# Ttbk2, Tau-tubulin kinase 2, Mus musculus

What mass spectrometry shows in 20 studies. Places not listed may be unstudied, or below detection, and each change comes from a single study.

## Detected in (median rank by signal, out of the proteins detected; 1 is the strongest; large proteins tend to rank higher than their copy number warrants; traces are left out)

pericytes  no. 1500 of 5000 (1 study)
gonadal white adipocytes  no. 3400 of 7600 (1 study)
brown adipose tissue  no. 3800 of 7900 (1 study)
spinal cord  no. 3600 of 6900 (1 study)
midbrain  no. 3100 of 5100 (1 study)
pluripotent stem cells  no. 3900 of 7000 (1 study)
striatum  no. 4500 of 7800 (3 studies, 3500 to 5700)
dorsal root ganglion  no. 4600 of 7600 (2 studies, 3700 to 5500)
thalamus  no. 5100 of 8800 (1 study)
brain  no. 5500 of 9700 (2 studies, 5300 to 5600)
hippocampus  no. 4600 of 6700 (1 study)
testis  no. 5600 of 8400 (1 study)
kidney  no. 6900 of 11000 (1 study)
liver  no. 7200 of 11000 (1 study)

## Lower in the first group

medium conditioned for 24 h by gonadal white adipose tissue adipocytes from high-fat-diet-fed mice | medium from Atg7 knockout adipocytes vs medium from wild type adipocytes, both on high-fat diet | 1.6x (n=4)

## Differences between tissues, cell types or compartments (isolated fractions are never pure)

mouse neural stem cells | nucleus vs whole cell input | 1.8x higher (n=4)
mouse neural stem cells | nucleus vs cytosol | 2.1x higher (n=4)

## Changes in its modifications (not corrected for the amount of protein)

S1034 phosphorylation (Q3UVR3): mouse 3T3-L1 adipocytes differentiated in culture | insulin (100 nM, 10 min) vs no insulin, in dexamethasone-treated cells | quantified only in dex insulin (n=4)
S1034 phosphorylation (Q3UVR3): mouse 3T3-L1 adipocytes differentiated in culture | insulin (100 nM, 10 min) vs no insulin, in MPQ-treated cells | quantified only in MPQ insulin (n=4)
S1034 phosphorylation (Q3UVR3): mouse 3T3-L1 adipocytes differentiated in culture | antimycin A vs untreated, both insulin-stimulated | 1.6x lower (n=4)
S1181 phosphorylation (Q3UVR3): cortex of 4-6 week-old mice | TrkC D240A;D242A knock-in vs wild type | 1.4x lower (n=4)
S1189 phosphorylation (Q3UVR3): cortex of 4-6 week-old mice | TrkC D240A;D242A knock-in vs wild type | 2.2x lower (n=4)
S428 phosphorylation (Q3UVR3): mouse Ba/F3 pro-B cells expressing JAK2 | EPO vs untreated, wild-type JAK2 | 2.3x higher (n=4)
S428 phosphorylation (Q3UVR3): mouse Ba/F3 pro-B cells expressing JAK2 | ruxolitinib and EPO vs EPO alone, wild-type JAK2 | 2.5x lower (n=4)
S448 phosphorylation (Q3UVR3): cortex of 4-6 week-old mice | TrkC D240A;D242A knock-in vs wild type | 1.3x lower (n=4)
T431 phosphorylation (Q3UVR3): mouse Ba/F3 pro-B cells expressing JAK2 | EPO vs untreated, wild-type JAK2 | 2.5x higher (n=4)
T431 phosphorylation (Q3UVR3): mouse Ba/F3 pro-B cells expressing JAK2 | ruxolitinib and EPO vs EPO alone, wild-type JAK2 | 2.5x lower (n=4)